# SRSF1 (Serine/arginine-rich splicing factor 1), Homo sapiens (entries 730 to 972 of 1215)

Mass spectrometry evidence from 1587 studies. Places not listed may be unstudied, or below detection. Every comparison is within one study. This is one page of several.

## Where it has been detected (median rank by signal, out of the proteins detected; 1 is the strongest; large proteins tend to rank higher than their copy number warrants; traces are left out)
  Kasumi-1 cells [#870 of 4500 (3 studies, 230 to 1400)]
  cerebellum [#790 of 3700 (5 studies, 350 to 810)]
  NCI-H292 cells [#580 of 2000 (1 study)]
  pancreatic stroma [#590 of 2000 (1 study)]
  SiHa cells [#500 of 1400 (1 study)]
  myotubes [#660 of 2500 (3 studies, 240 to 1000)]
  myoblasts (Homo sapiens with Zika virus) [#760 of 3300 (1 study)]
  gingiva [#500 of 1400 (1 study)]
  MRC-5 cells [#660 of 2400 (2 studies, 500 to 810)]
  tonsil [#800 of 3600 (2 studies, 220 to 1400)]
  HCC38 cells [#420 of 960 (1 study)]
  dorsolateral prefrontal cortex [#720 of 2800 (1 study)]
  hippocampus [#870 of 4200 (3 studies, 500 to 1300)]
  urothelial tumoroids [#840 of 3800 (1 study)]
  hTERT-BJ-5ta fibroblasts [#660 of 2300 (1 study)]
  gingival crevicular fluid (Homo sapiens with microbial community) [#680 of 2500 (1 study)]
  pleura [#1000 of 5500 (1 study)]
  LS1034 cells [#1200 of 7900 (1 study)]
  bone marrow stromal stem cells [#840 of 3700 (1 study)]
  thoracic aorta [#1100 of 6800 (1 study)]
  alveolar type 2 epithelial cells [#700 of 2600 (1 study)]
  prostate tumor xenograft [#540 of 1500 (1 study)]
  foreskin fibroblasts [#760 of 3000 (3 studies, 480 to 1000)]
  Huh-7 Lunet cells [#740 of 2700 (1 study)]
  urothelial tumor cells [#870 of 3700 (1 study)]
  fibroblastic foci [#640 of 2000 (2 studies, 300 to 980)]
  myospheres [#710 of 2500 (1 study)]
  rectal cancer [#900 of 4000 (1 study)]
  meibomian gland carcinoma cells [#890 of 3800 (1 study)]
  brainstem [#920 of 4000 (1 study)]
  liver [#1000 of 4700 (19 studies, middle half 710 to 1100)]
  renal proximal tubular epithelial cells [#1300 of 7500 (1 study)]
  THP-1 macrophages (Homo sapiens with Vaccinia virus) [#1200 of 7200 (1 study)]
  intracellular in epithelial cells (Pseudomonas aeruginosa with Homo sapiens) [#960 of 4200 (1 study)]
  trigeminal ganglion [#700 of 2300 (1 study)]
  podocytes [#770 of 2700 (2 studies, 370 to 1200)]
  HFFF2 cells [#1200 of 6700 (1 study)]
  pancreatic stellate cells [#980 of 4200 (1 study)]
  thrombus [#730 of 2300 (1 study)]
  epiretinal membrane [#520 of 1200 (1 study)]
  myocardium [#810 of 2800 (1 study)]
  urothelial cells (Homo sapiens with BK polyomavirus) [#1300 of 7500 (1 study)]
  renal proximal tubular epithelial cells (Homo sapiens with BK polyomavirus) [#1300 of 7500 (1 study)]
  urothelial cells [#1300 of 7500 (1 study)]
  OSU-CLL cells [#450 of 840 (1 study)]
  OCI cells [#830 of 2900 (1 study)]
  WI-38 cells [#780 of 2500 (1 study)]
  pancreatic tumor stroma [#680 of 1900 (1 study)]
  synovial membrane [#1300 of 7000 (1 study)]
  vertebra bone marrow [#1200 of 5400 (1 study)]
  pancreatic cancer cell lines [#940 of 3500 (1 study)]
  occipital artery [#1000 of 4200 (1 study)]
  paraganglioma [#940 of 3500 (1 study)]
  alveoli [#600 of 1400 (1 study)]
  type 1 skeletal muscle fibers [#700 of 1900 (1 study)]
  outer foreskin [#400 of 600 (1 study)]
  HepaRG cells [#760 of 2200 (3 studies, 750 to 840)]
  inner foreskin [#390 of 580 (1 study)]
  infrarenal aorta [#800 of 2300 (1 study)]
  glioblastoma tumor [#930 of 3100 (1 study)]
  type 2 skeletal muscle fibers [#730 of 1900 (1 study)]
  HFE145 cells [#820 of 2400 (1 study)]
  gingival epithelial cells [#570 of 1100 (1 study)]
  HCA2 fibroblasts [#750 of 2000 (1 study)]
  myoblasts [#880 of 2700 (2 studies, 730 to 1000)]
  carotid atherosclerotic plaque [#1100 of 4400 (1 study)]
  temporal cortex [#1200 of 4800 (2 studies, 730 to 1700)]
  luminal progenitor cells [#1300 of 5800 (1 study)]
  NUGC-4 cells [#840 of 2300 (1 study)]
  hepatocytes [#1000 of 3500 (7 studies, 780 to 1400)]
  Patu-T cells [#920 of 2800 (1 study)]
  iris [#920 of 2800 (1 study)]
  mitral valve [#960 of 3000 (1 study)]
  uterine fluid [#870 of 2400 (1 study)]
  right atrium [#1300 of 5200 (2 studies, 1100 to 1500)]
  2-cell embryo [#1400 of 6100 (1 study)]
  skeletal muscle fibers [#830 of 2200 (5 studies, 400 to 1200)]
  decidua [#780 of 1900 (1 study)]
  LX-2 cells [#1500 of 7300 (2 studies, 670 to 2400)]
  UPMM3 cells [#1000 of 3200 (1 study)]
  cerebral cortex [#1300 of 4600 (6 studies, 64 to 1600)]
  hepatocyte spheroids [#1100 of 3200 (3 studies, 950 to 1400)]
  SCC13 cells [#1200 of 4400 (1 study)]
  sonicate fluid [#980 of 2700 (1 study)]
  UPMM2 cells [#1000 of 3000 (1 study)]
  pelvis bone marrow [#1400 of 5500 (1 study)]
  skeletal muscle myotubes [#1100 of 3400 (2 studies, 1100 to 1200)]
  MKN45 cells [#960 of 2400 (1 study)]
  outer annulus fibrosus [#770 of 1500 (1 study)]
  femoral artery [#1200 of 3600 (1 study)]
  substantia nigra [#1400 of 5000 (2 studies, 1200 to 1600)]
  middle temporal gyrus [#1200 of 3200 (1 study)]
  right atrial appendage [#1300 of 3900 (1 study)]
  skeletal muscle [#1100 of 3000 (9 studies, middle half 970 to 1400)]
  sensorimotor cortex [#1200 of 3200 (1 study)]
  colon submucosa/wall [#1100 of 3000 (1 study)]
  organotypic epidermis [#1700 of 6700 (1 study)]
  NP/inner annulus fibrosus [#670 of 990 (1 study)]
  meninges [#1100 of 2800 (2 studies, 1000 to 1200)]
  LM2 cells [#1900 of 7400 (1 study)]
  B cells [#1200 of 2900 (3 studies, 320 to 1200)]
  visceral adipose tissue [#1000 of 2300 (3 studies, 110 to 1300)]
  interventricular septum [#1600 of 5400 (1 study)]
  skull bone marrow [#1500 of 4300 (1 study)]
  SCaBER cells [#1600 of 5400 (1 study)]
  muscle-tendon tissue [#1200 of 3000 (1 study)]
  endometrial stromal cells [#810 of 1300 (1 study)]
  left ventricle [#1600 of 5000 (5 studies, 700 to 2200)]
  white matter [#1200 of 2600 (5 studies, 650 to 1600)]
  frontal cortex [#1400 of 3700 (5 studies, 610 to 2000)]
  soleus muscle [#1600 of 4700 (2 studies, 1100 to 2100)]
  subcutaneous adipose tissue [#1300 of 3100 (4 studies, 85 to 1600)]
  occipital cortex [#1400 of 3800 (1 study)]
  cultured breast cell line [#2000 of 6900 (1 study)]
  left atrium [#1700 of 5300 (1 study)]
  amnion [#1100 of 2100 (1 study)]
  bone marrow stromal cells [#1300 of 2800 (2 studies, 1100 to 1500)]
  drain fluid [#950 of 1500 (1 study)]
  dermis [#1200 of 2500 (2 studies, 730 to 1700)]
  tear fluid [#1400 of 3000 (3 studies, 1300 to 1600)]
  adrenal medulla [#1300 of 2400 (1 study)]
  adipocytes [#1600 of 3700 (2 studies, 1300 to 1800)]
  kidney cortex [#1500 of 3100 (3 studies, 110 to 1800)]
  germinal vesicle oocytes [#2100 of 6000 (1 study)]
  sperm [#1900 of 5000 (5 studies, 1100 to 3100)]
  gastric tumor tissue immune cells [#1100 of 1600 (1 study)]
  bronchoalveolar lavage fluid [#1300 of 2000 (3 studies, 1200 to 1700)]
  HFF cells infected with parasites (Toxoplasma gondii with Homo sapiens) [#1800 of 4000 (1 study)]
  heart left ventricle [#1600 of 3100 (5 studies, 1200 to 2200)]
  temporal artery [#1900 of 4200 (1 study)]
  medulla oblongata [#1700 of 2900 (1 study)]
  temporal lobe [#2000 of 3800 (1 study)]
  hepatic progenitor cells [#2000 of 3400 (1 study)]
  parietal cortex [#2200 of 3700 (1 study)]
  aortic valve [#2300 of 3800 (1 study)]

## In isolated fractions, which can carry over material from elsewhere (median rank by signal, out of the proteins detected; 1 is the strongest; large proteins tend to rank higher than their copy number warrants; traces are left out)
  HEK293T cells, microsomes [#36 of 6400 (1 study)]
  HAP1 cells, nucleus [#24 of 2400 (1 study)]
  MDA-MB-231 cells, nucleus [#35 of 4600 (1 study)]
  HEK293F cells, nucleus [#37 of 5100 (1 study)]
  HEK293 cells, chromatin [#39 of 4500 (1 study)]
  U2OS cells, nucleus [#37 of 2300 (2 studies, 27 to 47)]
  HEK293 cells, Sarkosyl-soluble fraction [#47 of 3300 (1 study)]
  A549 cells, nucleus [#32 of 1500 (1 study)]
  U2OS cells, chromatin [#51 of 3600 (2 studies, 42 to 60)]
  HEK293 cells, nucleus [#31 of 1200 (1 study)]
  engineered vascular tissue, ECM-enriched extract (guanidine) [#82 of 7800 (1 study)]
  KBM-7 cells, chromatin [#53 of 3200 (1 study)]
  HEK293 cells, nucleoplasm [#59 of 3700 (2 studies, 53 to 65)]
  HEK293 cells, extracellular vesicles [#27 of 770 (1 study)]
  REH cells, nucleus [#42 of 1400 (1 study)]
  U2OS cells, SDS-insoluble fraction [#39 of 1000 (1 study)]
  brain microvessels, microvessels [#50 of 1600 (1 study)]
  IMR-90 cells, insoluble fraction [#110 of 7300 (1 study)]
  RPE1 cells, chromatin [#96 of 4600 (1 study)]
  HCT116 cells, cytoplasm [#82 of 3200 (1 study)]
  naive pluripotent stem cells, chromatin [#120 of 5600 (1 study)]
  SU-DHL-5 cells, chromatin [#93 of 3400 (1 study)]
  MCF-7 cells, extracellular vesicles [#76 of 2000 (4 studies, 44 to 560)]
  fetal cortex cerebroids, cellular CHAPS-soluble fraction [#89 of 2700 (1 study)]
  NALM-6 cells, SMA-resistant membranes [#45 of 580 (1 study)]
  Jurkat cells, nucleus [#86 of 1900 (1 study)]
  kidney organoids, extracellular matrix [#120 of 3500 (1 study)]
  kidney organoids, cellular fraction [#130 of 4100 (1 study)]
  BEAS-2B cells, nucleus [#130 of 3600 (1 study)]
  HL-60 cells, nucleus [#84 of 1600 (2 studies, 53 to 120)]
  SH-SY5Y cells, extracellular neuromelanin-like granules [#92 of 1900 (1 study)]
  BxPC-3 cells, extracellular vesicles [#130 of 3600 (2 studies, 88 to 170)]
  MIA PaCa-2 cells, membranes [#110 of 2300 (1 study)]
  HD-MB03 cells, nucleus [#100 of 2200 (1 study)]
  Huh7 cells, nucleus [#150 of 4200 (1 study)]
  HEK293 cells, exported nanoparticle-condensate complexes [#120 of 2500 (1 study)]
  neuroblastoma tumoroids, culture medium [#85 of 1200 (1 study)]
  colorectal cancer cell lines, culture medium [#160 of 4100 (1 study)]
  LNCaP cells, extracellular vesicles [#160 of 3800 (1 study)]
  HL-60 cells, SMA-resistant membranes [#96 of 1400 (1 study)]
  fibroblasts, nucleus [#230 of 6600 (1 study)]
  pancreatic cancer stem cells, culture medium [#110 of 1400 (1 study)]
  MDA-MB-231 cells, membranes [#200 of 4300 (1 study)]
  fibroblasts, nucleus (Homo sapiens with Murine respirovirus) [#250 of 6600 (1 study)]
  activated naive B cells, organelles [#69 of 470 (1 study)]
  Huh7 cells, cytoplasm [#240 of 5700 (1 study)]
  BxPC-3 cells, culture medium [#160 of 2600 (1 study)]
  K562 cells, NP-40-soluble fraction [#240 of 5400 (1 study)]
  MDA-MB-468 cells, culture medium [#170 of 2400 (1 study)]
  HEK293T cells, polyG inclusions [#78 of 520 (1 study)]
  U2OS cells, microtubule-enriched residue [#190 of 2800 (1 study)]
  OE21 cells, culture medium [#130 of 1200 (1 study)]
  foreskin fibroblasts, cytoplasm [#290 of 5900 (1 study)]
  kidney tubulointerstitium, extracellular matrix-enriched fraction [#150 of 1500 (1 study)]
  pancreatic cancer cell lines, culture medium [#240 of 4100 (1 study)]
  NCI-H358 tumoroids, extracellular matrix extract [#190 of 2500 (1 study)]
  MCF7 cells, nucleus [#120 of 980 (1 study)]
  cerebral cortex, microvessels [#300 of 6100 (1 study)]
  KU812 cells, RNA-binding proteome [#150 of 1400 (1 study)]
  MIHA cells, extracellular vesicles [#170 of 1800 (1 study)]
  virions (Zaire ebolavirus with Homo sapiens) [#230 of 3300 (1 study)]
  brain microvascular endothelial cells, extracellular vesicles [#220 of 2900 (1 study)]
  fetal cortex cerebroids, soluble ECM fraction [#220 of 2800 (1 study)]
  foreskin fibroblasts, nucleus [#280 of 4500 (1 study)]
  lung cancer cell lines, culture medium [#270 of 4100 (1 study)]
  vascular smooth muscle cells, extracellular vesicles [#270 of 3900 (1 study)]
  BLaER1 cells, chromatin [#300 of 4800 (1 study)]
  retina, extracellular vesicles [#160 of 1300 (1 study)]
  HCT116 cells, nucleus [#250 of 3100 (4 studies, 34 to 300)]
  engineered vascular tissue, soluble extract [#410 of 8100 (1 study)]
  H1299 cells, nuclear inclusions [#260 of 3300 (1 study)]
  Capan-2 cells, culture medium [#110 of 560 (1 study)]
  K562 cells, SMA-resistant membranes [#130 of 710 (1 study)]
  HEK293T cells, SDS-insoluble fraction [#79 of 280 (1 study)]
  LAPC-4 cells, extracellular vesicles [#360 of 5600 (1 study)]
  HEK293 cells, cytosol [#290 of 3500 (1 study)]
  coronary artery endothelial cells, nucleus [#170 of 1200 (1 study)]
  16HBE14o- cells, microvesicles [#300 of 3800 (1 study)]
  AGS cells, extracellular vesicles (Homo sapiens with Helicobacter pylori) [#200 of 1600 (1 study)]
  T128 cells, cell surface [#270 of 2800 (1 study)]
  KG-1a cells, SMA-resistant membranes [#270 of 2700 (1 study)]
  prostate cancer cells, culture medium [#320 of 3600 (2 studies, 210 to 420)]
  Expi293F cells, ribosomes [#110 of 410 (1 study)]
  MIA PaCa-2 cells, culture medium [#270 of 2600 (2 studies, 190 to 360)]
  Huh7 cells, polysomes (Homo sapiens with Dengue virus) [#170 of 880 (1 study)]
  cancer-associated fibroblasts, culture medium [#370 of 4100 (1 study)]
  MEG-01 cells, secretome [#290 of 2300 (1 study)]
  C-33 A cells, cytoplasm [#290 of 2300 (1 study)]
  Huh7 cells, polysomes (Homo sapiens with Zika virus) [#190 of 960 (1 study)]
  THP-1 macrophages, culture medium [#210 of 1200 (2 studies, 160 to 260)]
  HCT116 cells, membranes [#340 of 3100 (2 studies, 130 to 540)]
  SiHa cells, cytoplasm [#290 of 2200 (1 study)]
  KE-37 cells, centrosomes [#350 of 3000 (1 study)]
  HCT116 cells, nucleoli [#200 of 970 (1 study)]
  iPSC-derived motor neurons, synaptosomes [#370 of 3300 (1 study)]
  A3.01 cells, extracellular vesicles [#180 of 770 (1 study)]
  K562 cells, extracellular vesicles [#280 of 1700 (2 studies, 250 to 310)]
  MDA-MB-231 cells, cytosol [#440 of 4200 (1 study)]
  SK-OV-3 cells, extracellular vesicles [#240 of 1200 (1 study)]
  PANC-1 cells, culture medium [#370 of 2800 (1 study)]
  AC16 cells, extracellular vesicles [#310 of 2000 (1 study)]
  iPSC-derived cortical neurons, insoluble fraction [#400 of 3200 (1 study)]
  pancreatic cancer cells, culture medium [#260 of 1300 (1 study)]
  RPE1 cells, DNA-protein cross-links [#330 of 2200 (1 study)]
  breast cancer cell lines, culture medium [#270 of 1500 (1 study)]
  rhabdomyosarcoma cells, membranes [#480 of 4500 (1 study)]
  A549 cells, early endosomes (Homo sapiens with Influenza A virus) [#620 of 7400 (1 study)]
  tumoroids, culture medium [#200 of 760 (1 study)]